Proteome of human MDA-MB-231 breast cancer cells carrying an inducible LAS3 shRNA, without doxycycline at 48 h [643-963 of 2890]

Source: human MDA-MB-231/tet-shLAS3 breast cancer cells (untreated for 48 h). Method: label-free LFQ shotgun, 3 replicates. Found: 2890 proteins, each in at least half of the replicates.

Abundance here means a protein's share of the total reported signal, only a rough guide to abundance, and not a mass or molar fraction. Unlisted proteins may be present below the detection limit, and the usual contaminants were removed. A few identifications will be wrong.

DDX1: 0.024%; SQSTM1: 0.024%; EIF5B: 0.024%; ITGA2: 0.024%; RPL36: 0.024%; ECPAS: 0.024%; PSME3: 0.024%; SDHA: 0.024%; IFIT3: 0.024%.
GTF2I: 0.024%; DTYMK: 0.024%; ZYX: 0.024%; SRP72: 0.024%; NANS: 0.023%; DDOST: 0.023%; TBCB: 0.023%; HPRT1: 0.023%; BAG3: 0.023%.
EIF3H: 0.023%; NCEH1: 0.023%; SF3A1: 0.023%; COPE: 0.023%; RCC2: 0.023%; SRPK1: 0.023%; NAA10: 0.023%; MCM4: 0.023%; RAP1B/RAP1BL: 0.023%.
SSB: 0.023%; ERH: 0.023%; OGDH: 0.023%; BOLA2: 0.023%; PGLS: 0.023%; CTPS1: 0.023%; ARF1: 0.022%; KLC1: 0.022%; RAB21: 0.022%.
HNRNPAB: 0.022%; PSMD6: 0.022%; HNRNPA0: 0.022%; PDHB: 0.022%; UNC13D: 0.022%; RAB6A/RAB6B: 0.022%; CYCS: 0.022%; RCC1: 0.022%; PC: 0.022%.
CHCHD3: 0.022%; TWF1: 0.022%; CAPN1: 0.022%; CUL4B: 0.022%; SARNP: 0.022%; FXR1: 0.022%; SNRPF: 0.022%; EIF3K: 0.022%; RAB8A: 0.022%.
PRMT5: 0.022%; PSMC5: 0.022%; UBAP2L: 0.021%; DDX17: 0.021%; NUDT5: 0.021%; CHD4: 0.021%; SUB1: 0.021%; UBE2N: 0.021%; GNB1: 0.021%.
PSMD4: 0.021%; TOMM40: 0.021%; RPS15: 0.021%; CNN2: 0.021%; UQCRC2: 0.021%; DBN1: 0.021%; ADSS2: 0.021%; ABCF2: 0.021%; LRRFIP1: 0.021%.
SPATS2L: 0.021%; HADHA: 0.021%; PEA15: 0.021%; USP14: 0.021%; CSTF2: 0.021%; FUBP3: 0.021%; NHERF2: 0.021%; DLD: 0.021%; S100A13: 0.02%.
PGM2: 0.02%; NAA15: 0.02%; SLK: 0.02%; ADSL: 0.02%; PSMA2: 0.02%; RAB7A: 0.02%; MCM7: 0.02%; ST13/ST13P4/ST13P5: 0.02%; FUBP1: 0.02%.
SUMO2: 0.02%; RAB5C: 0.02%; RNPEP: 0.02%; BAZ1B: 0.02%; ECHS1: 0.02%; PRRC2C: 0.02%; PPP1R12A: 0.02%; PAFAH1B3: 0.02%; UBA6: 0.02%.
RPL34: 0.02%; ESYT2: 0.019%; CDC37: 0.019%; ACIN1: 0.019%; MAT2B: 0.019%; GLRX3: 0.019%; CNDP2: 0.019%; PPME1: 0.019%; UBE2V1: 0.019%.
PFDN6: 0.019%; ADH5: 0.019%; PSMD9: 0.019%; SRSF2: 0.019%; DST: 0.019%; EPHA2: 0.019%; SNRPD2: 0.019%; DYNLL1: 0.019%; DNMT1: 0.019%.
NHERF1: 0.019%; ATP1B1: 0.019%; NOP58: 0.019%; XRN2: 0.019%; RIC8A: 0.019%; FAM114A1: 0.019%; DKC1: 0.019%; SNRPC: 0.019%; HDAC1: 0.019%.
POFUT1: 0.019%; IFITM3: 0.019%; AHCYL1: 0.018%; SRP9: 0.018%; TOMM34: 0.018%; PPM1G: 0.018%; VASP: 0.018%; AGPS: 0.018%; MCM2: 0.018%.
DNM2: 0.018%; SNU13: 0.018%; ACO2: 0.018%; PXN: 0.018%; FLOT1: 0.018%; SAMHD1: 0.018%; SEC23A: 0.018%; STAU1: 0.018%; PHPT1: 0.018%.
RPA1: 0.018%; MYDGF: 0.018%; HNRNPH2: 0.018%; PDS5A: 0.018%; EHD2: 0.018%; SMC3: 0.018%; ALDH7A1: 0.018%; RPL35: 0.018%; NAP1L4: 0.018%.
SF3A3: 0.018%; PPP5C: 0.018%; IPO9: 0.018%; AKR1C3: 0.018%; CMPK1: 0.018%; FSCN1: 0.018%; H1-0: 0.017%; CORO1B: 0.017%; PSMB2: 0.017%.
IFIT1: 0.017%; NSUN2: 0.017%; TXNDC17: 0.017%; RHOC: 0.017%; SNRPA: 0.017%; PCMT1: 0.017%; DIAPH1: 0.017%; DDT/DDTL: 0.017%; NCAPD2: 0.017%.
MCM5: 0.017%; LMO7: 0.017%; DYNC1LI1: 0.017%; VAPA: 0.017%; CLTA: 0.017%; ITGB4: 0.017%; MARCKSL1: 0.017%; NUTF2: 0.017%; PFAS: 0.017%.
PFDN2: 0.017%; NOP56: 0.017%; ATP5PD: 0.017%; RPS29: 0.017%; MCM6: 0.017%; PPM1F: 0.017%; ACSL4: 0.017%; CPNE3: 0.017%; FAM120A: 0.017%.
SERPINB6: 0.017%; SAFB2: 0.017%; DYNC1I2: 0.017%; CHORDC1: 0.017%; EIF2B1: 0.016%; SGTA: 0.016%; HSD17B11: 0.016%; EGFR: 0.016%; TFG: 0.016%.
SRSF9: 0.016%; FARSB: 0.016%; BUB3: 0.016%; SEC22B: 0.016%; LONP1: 0.016%; ADAM10: 0.016%; GSPT1: 0.016%; KARS1: 0.016%; PEPD: 0.016%.
ERO1A: 0.016%; RAB2A/RAB2B: 0.016%; HSD17B10: 0.016%; STOML2: 0.016%; BRIX1: 0.016%; U2AF1: 0.016%; CTNNA1: 0.016%; EFHD2: 0.016%; ARPC5: 0.016%.
STK24: 0.016%; B2M: 0.016%; CAPZA2: 0.016%; NEDD4: 0.016%; SLC25A11: 0.016%; EIF4G2: 0.016%; GPD2: 0.016%; MYBBP1A: 0.016%; NIT2: 0.016%.
TUBB2A: 0.016%; EEA1: 0.016%; SRM: 0.015%; ARHGEF2: 0.015%; UBR4: 0.015%; MAGED2: 0.015%; SMARCA5: 0.015%; PPP1CB: 0.015%; PDCD5: 0.015%.
AP1B1: 0.015%; CS: 0.015%; PSMD8: 0.015%; IFI16: 0.015%; TARDBP: 0.015%; ACO1: 0.015%; API5: 0.015%; RO60: 0.015%; TES: 0.015%.
PSMD7: 0.015%; GSN: 0.015%; NUDCD1: 0.015%; COTL1: 0.015%; RANBP2: 0.015%; SRP68: 0.015%; BZW1: 0.015%; PPP2R5D: 0.015%; SPAG9: 0.015%.
TMOD3: 0.015%; MTA2: 0.015%; NOLC1: 0.015%; RPA3: 0.015%; LIN7C: 0.015%; SAR1A: 0.015%; RPL29: 0.014%; MAGOHB: 0.014%; USO1: 0.014%.
TJP2: 0.014%; COX6B1: 0.014%; SMAP: 0.014%; MANF: 0.014%; COPZ1: 0.014%; AHNAK2: 0.014%; RPL35A: 0.014%; EWSR1: 0.014%; PFKL: 0.014%.
ACOT9: 0.014%; CUL1: 0.014%; PSMB4: 0.014%; AKR7A2: 0.014%; PIN1: 0.014%; NCAPH: 0.014%; GSS: 0.014%; GRPEL1: 0.014%; FARSA: 0.014%.
DLAT: 0.014%; IPO4: 0.014%; MCTS1: 0.014%; PSMB8: 0.014%; TIAL1: 0.014%; SCRN1: 0.014%; PLAA: 0.014%; TTLL12: 0.014%; PRKAR1A: 0.014%.
RAB10: 0.014%; CALD1: 0.014%; OCIAD1: 0.014%; THOP1: 0.014%; EIF4A2: 0.014%; UAP1: 0.014%; PSMD14: 0.014%; PML: 0.014%; RAP1GDS1: 0.014%.
BCLAF1: 0.013%; COX4I1: 0.013%; P3H1: 0.013%; RANBP3: 0.013%; TJP1: 0.013%; NCAPG: 0.013%; LSM2: 0.013%; RBX1: 0.013%; PBDC1: 0.013%.
ENOPH1: 0.013%; SRSF6: 0.013%; SEC24C: 0.013%; UBE2L3/UBE2L5: 0.013%; DBNL: 0.013%; DDX39A: 0.013%; NIBAN1: 0.013%; GTF2F2: 0.013%; MCM3: 0.013%.
NUP155: 0.013%; IMPA1: 0.013%; AP3D1: 0.013%; CYB5B: 0.013%; MYO6: 0.013%; FAM50A: 0.013%.